Title: PA14_58810 – Cobalt transport protein CbiM in Pseudomonas aeruginosa

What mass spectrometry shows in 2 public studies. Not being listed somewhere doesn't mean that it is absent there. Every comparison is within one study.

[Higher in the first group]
- Pseudomonas aeruginosa PA14 liquid cultures; 6 h vs 1 h of growth: 4.2× (n=4)
- Pseudomonas aeruginosa PA14 liquid cultures; 10 h vs 1 h of growth: 4× (n=4)

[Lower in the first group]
- Pseudomonas aeruginosa UCBPP-PA14 cells in MOPS minimal medium; nutrient-replete growth vs 48 h nitrogen starvation: 2.8× (n=4)